# Insulin-like growth factor 2 (IGF2), Homo sapiens

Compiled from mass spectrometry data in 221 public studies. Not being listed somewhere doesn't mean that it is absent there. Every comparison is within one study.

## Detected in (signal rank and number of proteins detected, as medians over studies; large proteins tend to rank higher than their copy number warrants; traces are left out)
• tooth dentine  rank 34 of 120 (1 study)
• dentin  rank 35 of 120 (1 study)
• cerebrospinal fluid  rank 150 of 780 (25 studies, middle half 110 to 240)
• aortic valve  rank 410 of 3800 (1 study)
• follicular fluid  rank 230 of 980 (1 study)
• urine  rank 340 of 2000 (5 studies, 180 to 1000)
• amniotic fluid  rank 320 of 1800 (1 study)
• paraganglioma  rank 540 of 3500 (1 study)
• blood plasma  rank 200 of 440 (26 studies, middle half 170 to 260)
• skull  rank 680 of 4200 (2 studies, 260 to 1100)
• blood serum  rank 210 of 400 (10 studies, middle half 200 to 220)
• meninges  rank 590 of 3100 (1 study)
• BE(2)-C cells  rank 920 of 7400 (1 study)
• aqueous humor  rank 320 of 780 (5 studies, 270 to 440)
• BJ-5ta cells  rank 990 of 6400 (1 study)
• vitreous humor  rank 320 of 600 (2 studies, 250 to 390)
• drain fluid  rank 540 of 1500 (1 study)
• carotid atherosclerotic plaque  rank 980 of 4400 (1 study)
• NP/inner annulus fibrosus  rank 500 of 990 (1 study)
• surgical drain fluid  rank 670 of 1700 (1 study)
• 3D intestinal model  rank 540 of 1100 (1 study)
• inner annulus fibrosus  rank 540 of 970 (1 study)
• nucleus pulposus  rank 520 of 830 (1 study)
• 3D intestinal model (Homo sapiens with Entamoeba histolytica)  rank 650 of 1200 (1 study)
• SK-N-BE(2)-C cells  rank 1300 of 4700 (1 study)
• RD cells  rank 1500 of 5100 (1 study)
• myotubes  rank 1100 of 2100 (1 study)
• CD4+CCR6+ T cells  rank 1900 of 5000 (1 study)
• foreskin fibroblasts  rank 1900 of 4800 (1 study)
• lentoid bodies  rank 2500 of 8700 (1 study)
• MO3.13 cells  rank 1600 of 3200 (1 study)
• HK-2 cells (Homo sapiens with Severe acute respiratory syndrome coronavirus 2)  rank 1900 of 4300 (1 study)
• LS1034 cells  rank 2600 of 7900 (1 study)
• AC16 cells (Homo sapiens with Severe acute respiratory syndrome coronavirus 2)  rank 1900 of 4400 (1 study)
• pheochromocytoma cells  rank 1800 of 3600 (1 study)
• embryoid bodies  rank 2100 of 4700 (1 study)
• coronary artery endothelial cells  rank 2100 of 4800 (2 studies, 940 to 3300)
• myoblasts  rank 1400 of 2000 (1 study)
• breast  rank 2700 of 7300 (1 study)
• HepG2 cells  rank 2900 of 8200 (5 studies, 2500 to 5600)
• SK-N-SH cells (Homo sapiens with Severe acute respiratory syndrome coronavirus 2)  rank 2200 of 4600 (1 study)
• Huh7 cells (Homo sapiens with Severe acute respiratory syndrome coronavirus 2)  rank 2500 of 5900 (2 studies, 2100 to 3000)
• SW620 cells  rank 2800 of 7200 (1 study)
• kidney  rank 1800 of 2900 (1 study)
• skull bone marrow  rank 2300 of 4300 (1 study)
• Caco-2 cells  rank 2500 of 5200 (3 studies, 1900 to 3700)
• cardiac endothelial cells  rank 3200 of 8400 (1 study)
• Huh7 cells  rank 3000 of 7600 (5 studies, 2100 to 6000)
• intermediate monocytes  rank 2300 of 4100 (1 study)
• QBI-293 cells  rank 3000 of 7000 (1 study)
• mesangial cells  rank 3000 of 6800 (1 study)
• blood outgrowth endothelial cells  rank 3400 of 8300 (1 study)
• liver endothelial cells  rank 3500 of 8400 (1 study)
• metastatic pancreatic ductal adenocarcinoma tumor  rank 3200 of 7000 (1 study)
• RH36 cells  rank 2600 of 4300 (1 study)
• 3D bone model  rank 2300 of 3300 (1 study)
• HFF-1 cells  rank 2600 of 4000 (1 study)
• HUVEC  rank 3600 of 7500 (2 studies, 3100 to 4100)
• aortic endothelial cells  rank 3900 of 8600 (1 study)
• dermal fibroblasts  rank 3200 of 5700 (1 study)
• VL-17A cells  rank 3400 of 6100 (1 study)
• choroid plexus organoids  rank 3600 of 6300 (1 study)
• Calu-3 cells (Homo sapiens with Severe acute respiratory syndrome coronavirus 2)  rank 3900 of 7500 (2 studies, 3400 to 4500)
• Caco-2 cells (Homo sapiens with Severe acute respiratory syndrome coronavirus 2)  rank 3600 of 6100 (2 studies, 3000 to 4200)
• melanoma  rank 3300 of 4800 (1 study)
• kidney endothelial cells  rank 4400 of 8500 (1 study)
• HFFF-TERT fibroblasts (Homo sapiens with Human betaherpesvirus 5)  rank 4200 of 7800 (1 study)
• cardiac organoids  rank 3500 of 5200 (2 studies, 2600 to 4400)
• A549 cells  rank 4200 of 7300 (5 studies, 3100 to 5000)
• brain endothelial cells  rank 4600 of 8500 (1 study)
• lung endothelial cells  rank 4600 of 8500 (1 study)
• iPSC-derived cardiomyocytes  rank 4800 of 8800 (2 studies, 2500 to 7100)
• gastric cancer cell lines  rank 4400 of 7500 (1 study)
• colorectal cancer organoids  rank 4100 of 6200 (1 study)
• AsPC-1 cells  rank 4300 of 6700 (1 study)
• OVCAR-8 cells  rank 4300 of 6600 (1 study)
• Huh7 cells (Homo sapiens with SARS coronavirus)  rank 4400 of 6500 (1 study)
• umbilical vein endothelial cells  rank 4400 of 6500 (1 study)
• A549-hACE2 cells (Homo sapiens with Severe acute respiratory syndrome coronavirus 2)  rank 4500 of 6700 (1 study)
• SW1990 cells  rank 4700 of 7000 (1 study)
• Calu-3 cells  rank 4900 of 7400 (1 study)
• medulloblastoma  rank 4900 of 7200 (1 study)
• 293T cells (Homo sapiens with Severe acute respiratory syndrome coronavirus 2)  rank 5100 of 7600 (1 study)
• HCT116 cells  rank 5300 of 8200 (2 studies, 5100 to 5600)
• 293T cells  rank 5100 of 7600 (1 study)
• valve interstitial cells  rank 5200 of 7600 (1 study)
• ovarian tumor  rank 5500 of 8100 (2 studies, 4900 to 6200)
• endothelial colony forming cells  rank 5600 of 8300 (1 study)
• A375 cells  rank 5900 of 9000 (1 study)

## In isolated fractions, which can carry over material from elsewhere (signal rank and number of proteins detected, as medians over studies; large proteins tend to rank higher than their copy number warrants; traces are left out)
• LS1034 cells, culture medium  rank 52 of 5700 (1 study)
• iPSC-derived cardiac fibroblast matrix, decellularized extracellular matrix  rank 130 of 5700 (1 study)
• iPSC-derived cardiomyocytes, culture medium  rank 68 of 1500 (1 study)
• brain microvascular endothelial cells, extracellular vesicles  rank 71 of 1500 (1 study)
• LoVo cells, culture medium  rank 88 of 2100 (1 study)
• amniotic epithelial cells, culture medium  rank 75 of 890 (1 study)
• HepG2 cells, culture medium  rank 99 of 1100 (1 study)
• SK-N-BE(2)-C cells, plasma membrane  rank 280 of 4900 (1 study)
• mesenchymal stromal cells, extracellular vesicles  rank 200 of 2200 (1 study)
• blood serum, depleted of abundant proteins  rank 130 of 600 (4 studies, 79 to 150)
• SUIT-2 cells, culture medium  rank 230 of 1900 (1 study)
• cerebrospinal fluid, depleted of abundant proteins  rank 210 of 1500 (2 studies, 150 to 260)
• HT-29 cells, culture medium  rank 260 of 2200 (1 study)
• blood plasma, depleted of abundant proteins  rank 160 of 760 (14 studies, middle half 120 to 370)
• dental pulp stem cells, culture medium  rank 280 of 2300 (1 study)
• T24 cells, extracellular matrix  rank 180 of 880 (1 study)
• Huh7 cells, culture medium  rank 230 of 1400 (1 study)
• neuroblastoma tumoroids, culture medium  rank 220 of 1200 (1 study)
• amniotic fluid, depleted of abundant proteins (Homo sapiens with Human cytomegalovirus)  rank 200 of 960 (1 study)
• bone marrow mesenchymal stromal cells, culture medium  rank 310 of 1900 (1 study)
• SW480 cells, culture medium  rank 530 of 5100 (1 study)
• amniotic mesenchymal stem cells, culture medium  rank 240 of 970 (1 study)
• stem cells from human exfoliated deciduous teeth, culture medium  rank 400 of 2100 (1 study)
• Caco-2 cells, culture medium  rank 410 of 2100 (2 studies, 360 to 450)
• PANC-1 cells, culture medium  rank 490 of 2800 (1 study)
• cerebrospinal fluid, bead-enriched fraction  rank 330 of 1300 (1 study)
• Kelly cells, plasma membrane  rank 540 of 3400 (1 study)
• iPSC-derived astrocytes, culture medium  rank 530 of 3100 (1 study)
• cerebrospinal fluid, extracellular vesicles  rank 350 of 1300 (1 study)
• pancreatic stellate cells, culture medium  rank 330 of 1100 (1 study)
• urine, extracellular vesicles  rank 530 of 2800 (2 studies, 370 to 690)
• ASC52telo cells, extracellular vesicles  rank 630 of 3700 (1 study)
• MIA PaCa-2 cells, culture medium  rank 540 of 2600 (1 study)
• neuroblastoma xenograft, plasma membrane  rank 710 of 4400 (1 study)
• HF-TERT fibroblasts, cell surface (Homo sapiens with human cytomegalovirus)  rank 470 of 1700 (1 study)
• aorta, heparin cation exchange peak  rank 530 of 1900 (1 study)
• cancer-associated fibroblasts, culture medium  rank 800 of 4100 (1 study)
• colorectal cancer organoids, culture medium  rank 780 of 3700 (1 study)
• NBL-S cells, plasma membrane  rank 960 of 4800 (1 study)
• lung cancer cell lines, culture medium  rank 1000 of 4100 (1 study)
• amniotic fluid, extracellular vesicles  rank 940 of 3400 (1 study)

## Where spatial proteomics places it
• cytosol (UniProt gives secreted)  SGBS preadipocytes

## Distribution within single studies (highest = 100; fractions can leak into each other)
• autonomic ganglia cancer cell lines 100, soft tissue cancer cell lines 27, upper aerodigestive tract cancer cell lines 6, bone cancer cell lines 6, down to pleura cancer cell lines 4
• foreskin fibroblasts 100, embryoid bodies 60, embryonic stem cells 15
• TALL-104 cells 100, COG-LL-317 cells 49, COG-LL-355h cells 41, Jurkat cells 40, down to Kasumi-9 cells 11
• skull 100, pelvis 21
• stromal vascular fraction 100
• Huh7 cells 100, SNU-182 cells 86, HepG2 cells 71, Hep3B cells 42, down to PLC/PRF/5 cells 4
• cancer-associated fibroblasts culture medium 100, lung cancer cell lines culture medium 51, colorectal cancer cell lines culture medium 30, pancreatic cancer cell lines culture medium 20
• Huh7 cells 100, SNU-182 cells 86, HepG2 cells 71, PH5CH-LTm cells 58, down to PLC/PRF/5 cells 4
• NCI-H23 cells culture medium 100

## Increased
• aortic valve tissue from human patients; severe calcific aortic stenosis vs non-stenotic controls: 3.5x (n=9)
• human ASC/TERT1 adipose-derived mesenchymal stem cells carrying an empty vector; osteogenic induction for 14 days vs growth medium (day 0), mock control cells: 7.6x (n=3)
• human ASC/TERT1 adipose-derived mesenchymal stem cells carrying a control shRNA vector; osteogenic induction for 14 days vs growth medium (day 0), control shRNA cells: 3x (n=3)
• blood plasma of adult humans depleted of 14 abundant proteins; dilated cardiomyopathy vs healthy controls: quantified only in DCM (n=25)
• serum from human adults depleted of abundant proteins; 4 months after COVID-19 vs acute phase: 2x (n=16)
• conditioned medium of human bone marrow mesenchymal stromal cells; immature osteoblasts vs mesenchymal stromal cells: quantified only in Osteoblast medium (n=4)
• human Calu-3 cells; SARS-CoV-2 infection (24 h) vs mock: 1.4x (n=3)
• engineered cardiac microtissues from human embryonic stem cell-derived cardiomyocytes and fibroblasts; hESC-macrophage engraftment vs no macrophages, day 14: 3.5x (n=9)
• primary human coronary artery endothelial cells cultured for 7 days; 1% O2 vs 20% O2 for 7 days: 2.2x (n=5)
• conditioned medium of human H1299 leader subpopulation cells vs conditioned medium of human H1299 follower subpopulation cells; leader vs follower subpopulation: quantified only in Leader (n=4)
• embryoid bodies differentiated from human H9 embryonic stem cells vs human H9 embryonic stem cells; embryoid body differentiation vs undifferentiated stem cells: 1.5x (n=3)
• embryoid bodies differentiated from human HS980 embryonic stem cells vs human HS980 embryonic stem cells; embryoid body differentiation vs undifferentiated stem cells: 3.9x (n=3)
• left ventricular myocardium of adult women; non-peripartum cardiomyopathy vs healthy donors: 1.4x (n=4)
• human HEK293 cells; BI03058451 (1 µM, 24 h) vs DMSO: 1.6x (n=3)
• human HEK293 cells; cycloheximide (100 µg/ml, 24 h) vs DMSO: 1.7x (n=3)
• human embryonic stem cell-derived skeletal muscle myotubes (GENEA016 line) differentiated in culture; testosterone, follistatin and myokine cocktail combined vs untreated: 2.1x (n=3)
• induced hepatocytes differentiated from human iPSCs in culture vs human induced pluripotent stem cells; induced hepatocytes vs iPSCs, both control: quantified only in iHep control (n=5)
• human induced pluripotent stem cells differentiated into keratinocytes in culture; day 17 of differentiation vs day 0: quantified only in Day 17 (n=5)
• human Ff-I01 iPSCs differentiated into hepatocyte-like cells in 2D culture; day 4 of differentiation vs day 0 iPSCs: 1.6x (n=2)
• human Ff-I01 iPSCs differentiated into hepatocyte-like cells in 2D culture; day 11 of differentiation vs day 0 iPSCs: 2x (n=3)
• human Ff-I01 iPSCs differentiated into hepatocyte-like cells in 2D culture; day 13 of differentiation vs day 0 iPSCs: 25x (n=3)
• human Ff-I01 iPSCs differentiated into hepatocyte-like cells in 2D culture; day 17 of differentiation vs day 0 iPSCs: 19x (n=2)
• human Ff-I01 iPSCs differentiated into hepatocyte-like cells in 2D culture; day 21 of differentiation vs day 0 iPSCs: 18x (n=3)
• human MO3.13 oligodendroglial cell line; PMA (96 h) vs untreated: 1.5x (n=3)
• immortalized human skeletal muscle cells (7304.1 line) in differentiation medium vs immortalized human skeletal muscle cells (7304.1 line) in proliferation medium; differentiation medium vs proliferation medium: 1.9x (n=3)
• human high-grade serous ovarian cancer cells; BCL2 inhibitor (72 h) vs DMSO: 2.7x (n=3)
• in vitro differentiated human SGBS adipocytes; 10 µM TBBPA vs DMSO (8 days): 1.6x (n=4)
• human SH-SY5Y neuroblastoma cells; differentiated vs undifferentiated, wild type: 3.6x (n=3)
• human SH-SY5Y neuroblastoma cells; heterozygous USP7 knockout vs wild type, differentiated: 3.6x (n=3)
• human SH-SY5Y neuroblastoma cells; retinoic acid in 10% FBS for 6 days vs undifferentiated: 8.1x (n=3)
• human SH-SY5Y neuroblastoma cells; retinoic acid then retinoic acid plus TPA in 10% FBS for 6 days vs undifferentiated: 5.3x (n=3)
• human SH-SY5Y neuroblastoma cells; retinoic acid in 3% FBS for 6 days vs undifferentiated: 21x (n=3)
• human SH-SY5Y neuroblastoma cells; retinoic acid then retinoic acid plus TPA in 3% FBS for 6 days vs undifferentiated: 9.9x (n=3)
• human SK-N-BE2 neuroblastoma cells expressing Cas9; MPP8 knockout vs non-targeting control: quantified only in MPP8 knockout (n=3)
• human SW620 colorectal adenocarcinoma cells; Pladienolide B (1.5 nM, 48 h) vs untreated: 1.5x (n=3)
• PMA-differentiated human THP-1 macrophages; MVA infection (4 h) vs mock-infected (4 h): 1.9x (n=2)
• PMA-differentiated human THP-1 macrophages; MVA infection (12 h) vs mock-infected (12 h): 4.3x (n=2)
• PMA-differentiated human THP-1 macrophages; MVA infection with cytosine arabinoside (12 h) vs mock-infected (12 h): 3.6x (n=2)
• PMA-differentiated human THP-1 macrophages; heat-inactivated MVA (12 h) vs mock-infected (12 h): 1.7x (n=2)
• PMA-differentiated human THP-1 macrophages vs human THP-1 cells; PMA-differentiated M0 macrophages vs undifferentiated THP-1 monocytes: 2x (n=3)
• urine of adult people; CKD stage 5 vs healthy controls: 2.7x (n=6)
• urine of adult people; CKD stage 5 vs CKD stage 1: 4.3x (n=9)
• urine of people in living kidney transplantation; recipients 4 weeks after transplantation vs donors before transplantation: 3.3x (n=23)

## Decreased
• human A375 melanoma cells; 12 h vs 0 h in culture, untreated: 1.8x (n=3)
• amniotic fluid supernatant from human fetal pregnancies; myelomeningocele vs healthy fetuses: 1.7x (n=18)
• serum from human adults; ARDS vs healthy controls: 2x (n=5)
• surgically resected breast tissue from patients with triple-negative breast cancer; triple-negative breast tumor vs matched adjacent non-tumor tissue: 2.2x (n=9)
• human Caco-2 cells; SARS-CoV-2 infection (24 h) vs mock: 1.4x (n=3)
• cerebrospinal fluid from human patients; subarachnoid hemorrhage vs control: 1.6x (n=4)
• human gingival fibroblasts cultured in vitro; HSV-1 infection 48 h vs 0 h: 1.9x (n=3)
• human HepG2 hepatoma cells; diclofenac vs DMSO vehicle: 1.8x (n=3)
• human HMC3 microglial cells; narciclasine (24 h) vs DMSO: 2.1x (n=3)
• human Huh7 hepatoma cells; MERS-CoV infection (24 h) vs mock: 2.5x (n=3)
• secretome (conditioned medium) of human Huh-7 cells; 5 uM alpha-amanitin (24 h) vs DMSO control: 2.2x (n=2)
• human Huh7 hepatoma cells; 10 mM FAC with copper vs 10 mM FAC alone: 1.8x (n=4)
• human induced pluripotent stem cells differentiated into keratinocytes in culture; passage 0 vs day 17 of differentiation: 3.9x (n=5)
• human JMSU1 bladder cancer cells; erdafitinib-resistant vs parental: 5.8x (n=3)
• human RD embryonal rhabdomyosarcoma cells; STAU1 knockdown vs control: 1.6x (n=3)
• human SW620 colorectal adenocarcinoma cells vs human SW480 colorectal adenocarcinoma cells; SW620 vs SW480 cells: 4x (n=3)
• human VL-17A cells (HepG2 derivative overexpressing alcohol dehydrogenase and CYP2E1); 100 mM ethanol for 48 h vs untreated: 4.5x (n=5)

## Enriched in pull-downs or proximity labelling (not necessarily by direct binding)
• newly synthesized proteins enriched by click chemistry from culture medium of human A375 melanoma cells; AHA-labeled newly synthesized protein enrichment vs methionine-only negative control, both untreated: quantified only in AHA control (n=4)
• streptavidin bead pull-downs from lysates of differentiated human KM571 muscle cells; 2'MOE phosphorothioate SSO pull-down vs beads alone: quantified only in 2'MOE SSO (n=3)
• streptavidin bead pull-downs from lysates of differentiated human KM571 muscle cells; tcDNA phosphorothioate SSO pull-down vs beads alone: quantified only in tcDNA SSO (n=3)
• streptavidin bead pull-downs from lysates of differentiated human KM571 muscle cells; tcDNA TSB-C1 pull-down vs beads alone: quantified only in tcDNA TSB-C1 (n=3)
• streptavidin bead pull-downs from lysates of differentiated human KM571 muscle cells; tcDNA TSB-T3 pull-down vs beads alone: quantified only in tcDNA TSB-T3 (n=3)

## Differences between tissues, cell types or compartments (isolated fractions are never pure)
• Homo sapiens culture medium; CAF secretome vs colorectal cancer cell secretome: 2.9x higher (n=9)
• Homo sapiens cerebrospinal fluid; extracellular vesicles vs input CSF: 2.6x lower (n=2, technical repeats)
• Homo sapiens; foreskin fibroblasts vs HS980 embryonic stem cells: 6.7x higher (n=3)
• Homo sapiens; HepG2 cells vs PH5CH hepatocytes: 8.3x higher (n=3)
• Homo sapiens; HLE cells vs PH5CH hepatocytes: 2.7x higher (n=3)
• Homo sapiens; skull vs pelvis: 4.7x higher (n=15)
• Homo sapiens; skull vs vertebra: 13x higher (n=15)